Title: PHC3, Polyhomeotic-like protein 3 in Homo sapiens [Q8NDX5]

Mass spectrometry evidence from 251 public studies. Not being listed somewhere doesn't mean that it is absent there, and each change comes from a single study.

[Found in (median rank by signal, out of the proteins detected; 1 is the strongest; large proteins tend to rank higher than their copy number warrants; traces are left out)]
- iPSC-derived dopaminergic neurons	#1400 of 8800 (1 study)
- NCI-H929 cells	#1900 of 8500 (1 study)
- OV231 cells	#1900 of 7200 (1 study)
- JJN-3 cells	#2500 of 8400 (1 study)
- VL-17A cells	#2200 of 6100 (1 study)
- PEO1 cells	#2300 of 6300 (1 study)
- iPSC-derived retinal pigment epithelium	#2600 of 7600 (1 study)
- chronic lymphocytic leukemia cells	#1900 of 3800 (3 studies, 1700 to 2000)
- HMC3 cells	#2800 of 8100 (2 studies, 2500 to 3100)
- memory T cells	#2400 of 5500 (1 study)
- KYSE-270 cells	#3000 of 8300 (1 study)
- OV81.2 cells	#2900 of 7200 (1 study)
- MCF-7 cells	#2900 of 7200 (13 studies, middle half 2500 to 3400)
- naive T cells	#2500 of 5400 (1 study)
- 1321N1 cells	#3600 of 11000 (1 study)
- K029A cells	#2900 of 6600 (1 study)
- spleen	#2100 of 3200 (1 study)
- bone marrow plasma cells	#2400 of 4400 (2 studies, 1800 to 3100)
- Flp-In T-REx 293 cells	#3400 of 8300 (1 study)
- skin tumor	#3100 of 6500 (1 study)
- HaCaT cells (Homo sapiens with Human alphaherpesvirus 1)	#3100 of 6600 (1 study)
- RC-K8 cells	#3400 of 7800 (1 study)
- OMM2.3 cells	#2200 of 3300 (1 study)
- T-ALL cells	#3400 of 7500 (1 study)
- BT-20 cells	#3600 of 8100 (1 study)
- peripheral blood leukemia cells	#3100 of 5800 (1 study)
- TT cells	#3600 of 8100 (1 study)
- D283 Med cells	#4100 of 9600 (1 study)
- OVCAR-3 cells	#3900 of 8700 (2 studies, 3100 to 4700)
- 22Rv1 cells	#3000 of 5200 (5 studies, 2200 to 4300)
- LS180 cells	#4400 of 11000 (1 study)
- MM.1S cells	#3100 of 5400 (7 studies, 2300 to 3300)
- Ishikawa cells	#3500 of 6800 (1 study)
- SK-MEL-28 cells	#4400 of 11000 (1 study)
- LNCaP AI cells	#3500 of 6700 (1 study)
- AsPC-1 cells	#3500 of 6700 (1 study)
- medulloblastoma	#3700 of 7200 (1 study)
- HaCaT cells	#4000 of 8400 (3 studies, 3900 to 5400)
- SKOV3-IP1 cells	#3500 of 6300 (1 study)
- MIA PaCa-2 cells	#3700 of 6900 (2 studies, 3200 to 4200)
- NCI-H660 cells	#4300 of 9500 (1 study)
- Panc 10.05 cells	#3300 of 5500 (1 study)
- Jurkat cells	#3900 of 7600 (6 studies, 3800 to 4800)
- EA.hy926 cells	#4000 of 7900 (2 studies, 3500 to 4500)
- MDA-MB-468 cells	#4700 of 11000 (1 study)
- HEK293T cells	#4200 of 8500 (5 studies, 2800 to 5700)
- H4 cells	#3200 of 5100 (1 study)
- pancreatic cancer cells	#3500 of 5900 (2 studies, 2600 to 4400)
- T2 cells	#3100 of 4700 (1 study)
- SUM159PT cells	#3700 of 6400 (1 study)
- DLD-1 cells	#4400 of 8900 (3 studies, 4400 to 4500)
- NB1 cells	#4200 of 8300 (2 studies, 3800 to 4600)
- jejunal mucosa	#3700 of 6400 (1 study)
- PC-3 cells	#3600 of 5900 (2 studies, 1800 to 5300)
- prostate cancer organoids	#3900 of 7100 (1 study)
- OPM-2 cells	#4200 of 8100 (1 study)
- HCT116 cells	#3900 of 6700 (13 studies, middle half 3300 to 4400)
- HT-29 cells	#4600 of 9400 (2 studies, 4400 to 4700)
- LP-1 cells	#4300 of 8100 (1 study)
- prostate cancer cells	#4600 of 9600 (1 study)
- breast tumor	#3200 of 4600 (1 study)
- endothelial colony forming cells	#4300 of 8300 (1 study)
- THP-1 cells	#3800 of 6200 (4 studies, 2300 to 4500)
- T47D cells	#3600 of 5700 (2 studies, 3500 to 3800)
- T cells	#3500 of 5400 (1 study)
- U2OS cells	#4300 of 8000 (3 studies, 1900 to 5100)
- KM12 cells	#4000 of 6700 (1 study)
- Huh7 cells	#4400 of 8200 (5 studies, 4200 to 5700)
- HMy2.C1R cells	#4300 of 7700 (1 study)
- HEK293 cells	#4400 of 8200 (9 studies, middle half 3900 to 5400)
- PNT1A cells	#3600 of 5300 (1 study)
- MCF10A cells	#4500 of 8400 (2 studies, 4300 to 4600)
- lymphoma cell lines	#4700 of 9100 (1 study)
- Caco-2 cells	#3500 of 5200 (1 study)
- MFM223 and MDA-MB-231 cells	#4100 of 6900 (1 study)
- LM3 cells	#3600 of 5300 (1 study)
- fibroblasts (Homo sapiens with Human betaherpesvirus 5)	#4100 of 6900 (1 study)
- HepG2 cells	#4500 of 8200 (7 studies, 2600 to 5500)
- BT-549 cells	#4300 of 7500 (1 study)
- HFFF-TERT fibroblasts (Homo sapiens with human cytomegalovirus)	#4200 of 7300 (1 study)
- MelJuSo cells	#4100 of 6700 (1 study)
- cancer cell lines	#4300 of 7300 (1 study)
- TIG-3 cells	#4100 of 6700 (1 study)
- articular chondrocytes	#4300 of 7200 (1 study)
- synovial membrane	#4200 of 7000 (1 study)
- fibroblasts (Homo sapiens with Murine respirovirus)	#4300 of 7300 (1 study)
- ovarian tumor	#4300 of 7300 (1 study)
- A549 cells (Homo sapiens with Simian adenovirus Y25 with Severe acute respiratory syndrome coronavirus 2)	#4000 of 6400 (1 study)
- giant cell tumor of bone cells	#4200 of 7000 (1 study)
- CD34+ hematopoietic stem/progenitor cells	#4300 of 7000 (1 study)
- LNCaP cells	#4500 of 7700 (2 studies, 4100 to 4900)
- A549 cells (Homo sapiens with Influenza A virus)	#4800 of 8800 (2 studies, 4300 to 5300)
- RKO cells	#4000 of 6100 (2 studies, 3500 to 4600)
- SW1990 cells	#4300 of 7000 (1 study)
- Ramos cells	#4200 of 6600 (1 study)
- A549-ACE2 cells	#4100 of 6300 (1 study)
- BJ-5ta cells	#4200 of 6400 (1 study)
- NCI-H292 cells	#4000 of 6000 (1 study)
- A549 cells	#4500 of 7300 (13 studies, middle half 4100 to 4800)
- A549-ACE2 cells (Homo sapiens with Severe acute respiratory syndrome coronavirus 2)	#4200 of 6300 (1 study)
- glioma stem cells	#4800 of 8500 (2 studies, 4200 to 5500)
- SH-SY5Y cells	#5000 of 9000 (2 studies, 4100 to 5900)
- head and neck squamous cell carcinoma tumor	#5000 of 9200 (1 study)
- peripheral blood mononuclear cells	#4200 of 6300 (3 studies, 1800 to 4200)
- DAOY cells	#4400 of 7000 (1 study)
- SU.86.86 cells	#4700 of 7900 (1 study)
- PANC-1 cells	#4500 of 7200 (4 studies, 4100 to 5200)
- A431 cells	#4700 of 8000 (2 studies, 4100 to 5400)
- MV4-11 cells	#4900 of 8400 (2 studies, 4800 to 5000)
- SW1463 cells	#5100 of 8600 (1 study)
- N/TERT-1 keratinocytes	#4600 of 6900 (1 study)
- kidney tubular epithelial cells	#5300 of 9200 (1 study)
- melanoma cells	#4800 of 7400 (1 study)
- fibroblasts	#4800 of 7500 (2 studies, 4400 to 5200)
- KM12SM cells	#4600 of 6700 (1 study)
- MDA-MB-231 cells	#5200 of 8500 (4 studies, 3300 to 6300)
- COR-L24 cells	#5200 of 8500 (1 study)
- OVCAR-8 cells	#4600 of 6600 (1 study)
- fibroblasts (Homo sapiens with human cytomegalovirus)	#4600 of 6600 (1 study)
- pancreatic tumor	#5200 of 8200 (2 studies, 4800 to 5600)
- LS1034 cells	#5100 of 7900 (1 study)
- A-498 cells	#5000 of 7400 (1 study)
- pancreatic neuroendocrine neoplasm	#4900 of 7000 (1 study)
- HAP1 cells	#5500 of 9000 (2 studies, 4800 to 6300)
- Calu-3 cells (Homo sapiens with Severe acute respiratory syndrome coronavirus 2)	#5100 of 7500 (2 studies, 5000 to 5100)
- mesenchymal stem cells	#5100 of 7500 (1 study)
- HT-1080 cells	#5400 of 8500 (2 studies, 5200 to 5600)
- NALM-6 cells	#5300 of 8100 (1 study)
- osteosarcoma cells	#5000 of 7100 (1 study)
- OCI-Ly1 cells	#5300 of 7900 (1 study)
- BLM cells	#5200 of 7700 (1 study)
- CD4+ T cells	#5200 of 7700 (1 study)
- A2780 cells	#5100 of 7300 (1 study)
- SW480 cells	#5600 of 8800 (2 studies)
- gastric cancer cell lines	#5200 of 7500 (1 study)
- SK-MEL-147 cells	#5300 of 8000 (1 study)
- SEM cells	#5400 of 8100 (1 study)
- iPSC-derived astrocytes (Homo sapiens with JC polyomavirus)	#5200 of 7600 (1 study)
- IMR-90 cells	#5800 of 8800 (1 study)
- SK-MEL-2 cells	#5500 of 8000 (1 study)
- SNU-C5 cells (Homo sapiens with Escherichia coli)	#5900 of 9100 (1 study)
- SNU-C5 cells	#5500 of 8000 (1 study)
- colorectal tumor	#6400 of 10000 (1 study)
- iPSC-derived cardiomyocytes	#7000 of 11000 (1 study)

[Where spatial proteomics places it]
- nucleus	HEK293 cells, iNeurons
- chromatin	U2OS cells
- high-density nucleosol, including ribosome	MCF7 cells

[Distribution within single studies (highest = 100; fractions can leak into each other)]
- endometrium cancer cell lines 100, esophagus cancer cell lines 84, bone cancer cell lines 79, prostate cancer cell lines 76, down to thyroid cancer cells 36
- LCC2 cells 100, MCF7 cells 99, HCC1569 cells 89, SK-BR-3 cells 70, down to HCC1187 cells 45
- T47D cells 100, MCF7 cells 77, HCC1419 cells 62, HCC38 cells 59, down to SUM149PT cells 39
- KYSE-270 cells 100, TT cells 65, SU.86.86 cells 32, COR-L24 cells 29
- CAL-33 cells 100, Jurkat cells 60, SK-N-AS cells 47, HEK293T cells 26

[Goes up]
- 22Rv1 prostate cancer cells vs benign RWPE-1 cells, both in MEM — human 22Rv1 prostate cancer cells vs human RWPE-1 benign prostate epithelial cells — 1.8-fold (n=3)
- development group (neonates and infants) vs children and adults — brain microvessels isolated from post-mortem human cortex — 3.9-fold (n=10)
- chronic heat stress 39 °C for 1 day vs 37 °C, wild type — human HEK293T cells — 1.6-fold (n=3)
- chronic heat stress 39 °C for 1 day vs 37 °C, Hsp90α knockout — human HEK293T cells — 1.5-fold (n=3)
- MG132 (from 2 h after infection) vs no MG132, in vaccinia virus infection at 12 h — human HFFF-TERT fibroblasts — 1.7-fold (n=3)
- NCGC-6782 (1 µM, 24 h) vs DMSO — human HT-1080 cells — 1.6-fold (n=4)
- activation for 6 h vs unstimulated — human Jurkat T cells — 1.5-fold (n=3)
- LNCaP prostate cancer cells vs benign RWPE-1 cells, both in MEM — human LNCaP prostate cancer cells vs human RWPE-1 benign prostate epithelial cells — 1.9-fold (n=3)
- 100 nM crenolanib vs DMSO control — human MOLM-14 acute myeloid leukemia cells — 1.4-fold (n=3)
- differentiated vs undifferentiated, wild type — human SH-SY5Y neuroblastoma cells — 2.2-fold (n=3)
- 2% DMSO vs N2B27 medium without DMSO — human naive pluripotent stem cells differentiated in 2D culture toward trophectoderm — 1.7-fold

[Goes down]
- PeS-9 (4 µM, 48 h) vs DMSO vehicle — human 22Rv1 prostate cancer cells — 2-fold (n=3)
- osteogenic induction for 14 days vs growth medium (day 0), mock control cells — human ASC/TERT1 adipose-derived mesenchymal stem cells carrying an empty vector — 1.7-fold (n=3)
- EBV infection (2 days) vs uninfected — primary B cells isolated from human peripheral blood and cultured — 1.8-fold (n=3)
- EBV infection (4 days) vs uninfected — primary B cells isolated from human peripheral blood and cultured — 3.1-fold (n=3)
- EBV infection (7 days) vs uninfected — primary B cells isolated from human peripheral blood and cultured — 3.4-fold (n=3)
- EBV infection (14 days) vs uninfected — primary B cells isolated from human peripheral blood and cultured — 3.2-fold (n=3)
- EBV infection (28 days) vs uninfected — primary B cells isolated from human peripheral blood and cultured — 2.7-fold (n=3)
- menadione vs untreated — human DU145 prostate cancer cells — 1.7-fold (n=4)
- vaccinia virus 18 h vs 18 h mock — human HFFF-TERT fibroblasts — 1.3-fold (n=3)
- Torin2 (24 h) vs DMSO — human HMC3 microglial cells — 1.6-fold (n=3)
- PHD2 and GSTP1 double knockout vs control — human HT29 colorectal cancer cells — 1.5-fold (n=3)
- Inflachromene (5 days) vs untreated — proliferative early-passage human IMR90 lung fibroblasts — 1.8-fold (n=3)
- serum starvation (0.01% FBS, 1 day) vs complete medium — proliferative early-passage human IMR90 lung fibroblasts — 1.9-fold (n=3)
- iPSC 201B7 vs parental dermal fibroblasts — human induced pluripotent stem cells 201B7 vs human dermal fibroblasts HDF1388 in culture — quantified only in Fibroblasts (n=3)
- chronic BRAF-inhibitor resistant vs parental, both DMSO-treated — human K029A melanoma cells — 2.7-fold (n=3)
- palbociclib (7 days) vs DMSO, in serum-containing medium — human MDA-MB-231 breast cancer cells — 1.4-fold (n=2)
- palbociclib (7 days) vs DMSO, serum-free medium for the last 24 h — human MDA-MB-231 breast cancer cells — 1.4-fold (n=3)
- radioresistant vs parental (radiosensitive) — human MDA-MB-231 triple-negative breast cancer cells — 3.5-fold (n=3)
- wheldone (1 µM, 24 h) vs DMSO — human OV231 ovarian cancer cells — 1.5-fold (n=3)
- differentiation for 10 days vs undifferentiated, wild type — human SH-SY5Y neuroblastoma cells — 1.6-fold (n=3)
- PMA-differentiated M0 macrophages vs undifferentiated THP-1 monocytes — PMA-differentiated human THP-1 macrophages vs human THP-1 cells — 2.2-fold (n=3)
- Nutlin-3a (24 h) vs DMSO, in RFX7 knock-out cells — human U2OS osteosarcoma cells — 1.5-fold (n=10)
- H2O2 (60 min) vs untreated — chromatin fraction of human U2OS cells — 2.6-fold (n=4)
- 100 mM ethanol for 48 h vs untreated — human VL-17A cells (HepG2 derivative overexpressing alcohol dehydrogenase and CYP2E1) — 1.6-fold (n=5)
- aging vs control — human WI-38 fibroblast cells — 2.9-fold

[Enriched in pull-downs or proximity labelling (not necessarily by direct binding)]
- guanidine-extracted ECM-enriched fraction vs tissue lysis buffer soluble fraction — engineered vascular tissues (fibrin-based 3D hydrogels) from primary human aortic smooth muscle cells, deglycosylated — 9.7-fold (n=7)
- RING1B pull-down vs IgG control, cycling cells — anti-RING1B pull-downs from human fibroblasts vs anti-IgG pull-downs from human fibroblasts — quantified only in Cycling RING1B (n=3)
- RING1B pull-down vs IgG control, quiescent cells — anti-RING1B pull-downs from human fibroblasts vs anti-IgG pull-downs from human fibroblasts — quantified only in Quiescent RING1B (n=3)
- BirA*-GR pull-down vs BirA* alone, both with dexamethasone — BioID streptavidin pull-downs of BirA*-GR from human Flp-In T-REx 293 cells vs streptavidin pull-downs of BirA* control from human Flp-In T-REx 293 cells — 3.7-fold (n=2)
- METTL3-BirA* (C-terminal) pull-down vs BirA* alone — streptavidin BioID pull-downs from human HEK293 T-REx Flp-In cells — 3-fold (n=4)
- base-edited endogenous p53-BirA* fusion vs uncut T2A-BirA* cells (no guide RNA) — streptavidin pull-downs from human HCT116 cells — 3-fold (n=3)
- anti-IGF2BP3 pull-down vs control IgG, tunicamycin — anti-IGF2BP3 or control IgG immunoprecipitates from human HCT116 cells — quantified only in IGF2BP3 tunicamycin (n=3)
- anti-IGF2BP3 pull-down with RNase wash vs control IgG, DMSO vehicle — anti-IGF2BP3 or control IgG immunoprecipitates from human HCT116 cells — quantified only in IGF2BP3 DMSO RNase (n=3)
- tLT330-BirA*Flag pull-down vs BirA*Flag alone — streptavidin pull-downs from human HEK293 cells — 5.6-fold (n=3)
- GlcNAz labeling vs no GlcNAz — GlcNAz click-chemistry pull-downs from human HEK293T cells — 5.1-fold (n=3)
- BirA*-CoREST1 pull-down vs BirA*-NLS — streptavidin pull-downs from human HEK293T cells transiently expressing BirA* fusion proteins — 2.3-fold (n=3)
- BioID-Myc-EYA4 pull-down vs BioID-Myc alone — streptavidin pull-downs of biotinylated proteins from human HEK293T cells expressing BioID-Myc constructs — 2.5-fold (n=4)
- MYB ChIP vs IgG ChIP, both dTAG-treated — ChIP pull-downs of crosslinked chromatin from human Jurkat cells — quantified only in dTAG MYB (n=4)
- H3K9me3-targeted ProtA-Turbo vs IgG-targeted control — streptavidin pull-downs after antibody-targeted ProtA-Turbo biotinylation in human MCF7 cells — 2.2-fold (n=3)
- ERα-Flag BAR without doxycycline vs with doxycycline (ERα-Flag silenced) — anti-Flag BAR pull-downs from human MCF7-Tet-Off cells with inducible ERα-Flag — 2.9-fold (n=3)
- IRF9-TurboID vs TurboID-GFP, both with IFN-α2 for 120 min — streptavidin pull-downs of biotinylated proteins from human MRC-5/hTERT lung fibroblasts expressing TurboID fusions — quantified only in IRF9 120 min (n=3)
- Ac4GalNAz-labelled pull-down vs vehicle (DMSO) pull-down — streptavidin pull-downs of newly synthesized extracellular matrix proteins from human NCI-H358 lung carcinoma cells grown in decellularized rat lung scaffolds — quantified only in scaffold Ac4GalNAz (n=3)
- EZH2 ProtA-TurboID vs IgG control, after DMSO — human NCI-H69 small cell lung cancer cells — 7.9-fold (n=3)
- myc-BirA*-TLE3 proximity labelling vs myc-BirA* alone — streptavidin pull-downs from human U2OS cells expressing myc-BirA* constructs — quantified only in TLE3 bait (n=2)
- TurboID-Δ133p53β pull-down vs TurboID alone — streptavidin pull-downs from human U2OS Flp-In T-REx cells expressing TurboID fusions, induced with tetracycline for 24 h — quantified only in Δ133p53β (n=3)

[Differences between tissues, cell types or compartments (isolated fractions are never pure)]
- nucleus vs cytosol, resting cells — Homo sapiens CD4+ T cells — 3.4-fold higher (n=3)
- immortalized HCMEC/D3 cells vs primary HBMVEC — Homo sapiens — 1.6-fold higher (n=3)
- PC3 vs 22RV1 cells, both vehicle controls in full medium — Homo sapiens — 2.6-fold lower (n=2)

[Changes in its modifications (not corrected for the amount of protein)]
- S115 phosphorylation (Q8NDX5): additional 10% serum (10 min) vs untreated — human SU-DHL-4 cells — 28-fold lower (n=4)
- S231 phosphorylation (E7EX82): SCF (30 min) vs untreated — human skin-derived mast cells cultured from skin — 2.1-fold lower (n=3)
- S231 phosphorylation (E7EX82): SCF (30 min) vs untreated — human skin-derived mast cells cultured from foreskin tissue — 2.1-fold lower (n=3)
- S263 phosphorylation (Q8NDX5): CT45 siRNA vs control siRNA, carboplatin — human 59M ovarian cancer cells — 2.5-fold lower (n=4)
- S263 phosphorylation (Q8NDX5): 10% serum (10 min) vs untreated — human DLD-1 cells — 5.4-fold lower (n=4)
- S263 phosphorylation (Q8NDX5): 10% serum (10 min) vs untreated — human HaCaT cells — 2-fold lower (n=4)
- S263 phosphorylation (Q8NDX5): activation for 6 h vs unstimulated — human Jurkat T cells — 1.8-fold lower (n=3)
- S263 phosphorylation (Q8NDX5): z-VAD-FMK added to carfilzomib vs carfilzomib alone — human MM.1S multiple myeloma cells — 1.6-fold lower (n=3)
- S263 phosphorylation (Q8NDX5): 2 µM rosiglitazone vs solvent control — differentiated human SGBS adipocytes at day 12 — 2.7-fold lower (n=4)
- S263 phosphorylation (Q8NDX5): differentiated adipocytes (solvent) vs preadipocytes — differentiated human SGBS adipocytes at day 12 vs human SGBS preadipocytes — 4.1-fold higher (n=4)
- S263 phosphorylation (Q8NDX5): 4 days vs 0 min of differentiation — human pluripotent stem cells differentiating into cerebral organoids — 2-fold higher (n=4)
- S263 phosphorylation (Q8NDX5): 8 days vs 0 min of differentiation — human pluripotent stem cells differentiating into cerebral organoids — 2.5-fold higher (n=4)
- S266 phosphorylation (Q8NDX5): MRTX1257 (24 h) vs DMSO — human MIA PaCa-2 pancreatic cancer cells — 1.4-fold higher (n=4)
- S266 phosphorylation (Q8NDX5): okadaic acid vs untreated — human retinal pigment epithelial cells — 1.4-fold lower (n=3)
- S272 phosphorylation (Q8NDX5): 30 min anti-IgM stimulation vs unstimulated, both with DMSO solvent — human BL-2 Burkitt lymphoma cells — 1.5-fold lower (n=2)
- S272 phosphorylation (Q8NDX5): MRTX1257 (24 h) vs DMSO — human NCI-H358 lung cancer cells — 1.9-fold higher (n=4)
- S272 phosphorylation (Q8NDX5): MRTX1257 (72 h) vs DMSO — human NCI-H358 lung cancer cells — 1.7-fold higher (n=4)
- S272 phosphorylation (Q8NDX5): 4 days vs 0 min of differentiation — human pluripotent stem cells differentiating into cerebral organoids — 1.6-fold higher (n=4)
- S272 phosphorylation (Q8NDX5): 8 days vs 0 min of differentiation — human pluripotent stem cells differentiating into cerebral organoids — 1.6-fold higher (n=4)
- S272 phosphorylation (Q8NDX5): MRTX1257 (24 h) vs DMSO — human SW837 colorectal cancer cells — 1.4-fold higher (n=4)
- S315 phosphorylation (Q8NDX5): HBSS starvation (1 h) vs fed DMEM — human A549 cells — 1.6-fold lower (n=6)
- S315 phosphorylation (Q8NDX5): 10% serum (10 min) vs untreated — human cardiac myocytes (HCM) in culture — 9.9-fold higher (n=4)
- S315 phosphorylation (Q8NDX5): Salmonella infection (30 min) vs uninfected — human HCT116 cells — 1.5-fold lower (n=3)
- S315 phosphorylation (Q8NDX5): Salmonella infection (2 h) vs uninfected — human HCT116 cells — 1.7-fold lower (n=3)
- S315 phosphorylation (Q8NDX5): MRTX1257 (24 h) vs DMSO — human MIA PaCa-2 pancreatic cancer cells — 1.4-fold lower (n=4)
- S315 phosphorylation (Q8NDX5): cisplatin for 24 h vs untreated, V5 control cells — human OVCAR5 ovarian cancer cells — 1.6-fold lower (n=4)
- S315 phosphorylation (Q8NDX5): cisplatin for 24 h vs untreated, V5-CT45 cells — human OVCAR5 ovarian cancer cells — 1.6-fold lower (n=4)
- S315 phosphorylation (Q8NDX5): ionizing irradiation vs untreated, urea lysis — human U2OS osteosarcoma cells — 1.8-fold lower (n=3)
- S315 phosphorylation (Q8NDX5): ionizing irradiation vs untreated, RNA-Bee lysis — human U2OS osteosarcoma cells — 2.3-fold lower (n=3)
- S616 phosphorylation (Q8NDX5): LB-100 (4 µM, 12 h) vs untreated — human SW-480 colorectal adenocarcinoma cells — 1.6-fold lower (n=4)
- S678 phosphorylation (Q8NDX5): 10% serum (10 min) vs untreated — human BT-474 cells — 7.5-fold higher (n=4)
- S678 phosphorylation (Q8NDX5): 10% serum (10 min) vs untreated — human cardiac myocytes (HCM) in culture — 51-fold higher (n=4)
- S678 phosphorylation (Q8NDX5): 10% serum (10 min) vs untreated — human DLD-1 cells — 37-fold higher (n=4)
- S762 phosphorylation (Q8NDX5): vvDD-IL2 vaccinia virus infection vs mock — human PANC-1 pancreatic carcinoma cells — 1.4-fold lower (n=4)
- S801 phosphorylation (E7EX82): SCF (8 min) vs untreated — human skin-derived mast cells cultured from skin — 3.7-fold higher (n=3)
- S801 phosphorylation (E7EX82): SCF (30 min) vs untreated — human skin-derived mast cells cultured from skin — 2.6-fold higher (n=3)
- S801 phosphorylation (E7EX82): SCF (8 min) vs untreated — human skin-derived mast cells cultured from foreskin tissue — 3.7-fold higher (n=3)
- S801 phosphorylation (E7EX82): SCF (30 min) vs untreated — human skin-derived mast cells cultured from foreskin tissue — 2.6-fold higher (n=3)
- S842 phosphorylation (Q8NDX5): 10% serum (10 min) vs untreated — human HaCaT cells — 2.9-fold higher (n=4)
- S842 phosphorylation (Q8NDX5): DYRK1B-SFB overexpression (doxycycline, 36 h) vs DYRK1B control line — human RPE1 epithelial cells — 1.4-fold higher (n=2)
- S842 phosphorylation (Q8NDX5): LB-100 (4 µM, 12 h) vs untreated — human SW-480 colorectal adenocarcinoma cells — 3.5-fold higher (n=4)
- S842 phosphorylation (Q8NDX5): MRTX1257 (72 h) vs DMSO — human SW837 colorectal cancer cells — 1.4-fold higher (n=4)
- S862 phosphorylation (Q8NDX5): vvDD-IL2 vaccinia virus infection vs mock — human PANC-1 pancreatic carcinoma cells — 1.4-fold higher (n=4)
- S886 phosphorylation (Q8NDX5): vvDD-IL2 vaccinia virus infection vs mock — human PANC-1 pancreatic carcinoma cells — 2.1-fold higher (n=4)
- T609 phosphorylation (Q8NDX5): hydrocortisone (2.75 µM, 48 h) vs vehicle — human H1944 lung adenocarcinoma cells grown after hormone deprivation — 3.7-fold lower (n=3)
- T609 phosphorylation (Q8NDX5): 2 µM rosiglitazone vs solvent control — differentiated human SGBS adipocytes at day 12 — 1.6-fold higher (n=4)
- T609 phosphorylation (Q8NDX5): LB-100 (4 µM, 12 h) vs untreated — human SW-480 colorectal adenocarcinoma cells — 1.5-fold lower (n=4)
- T609 and/or S616 phosphorylation (Q8NDX5): activation for 15 min vs unstimulated — human Jurkat T cells — 3.1-fold higher (n=3)
- T609 and/or S616 phosphorylation (Q8NDX5): activation for 18 h vs unstimulated — human Jurkat T cells — 2.3-fold higher (n=3)
- T614 and/or S616 phosphorylation (Q8NDX5): 2 µM rosiglitazone vs solvent control — differentiated human SGBS adipocytes at day 12 — 1.6-fold higher (n=4)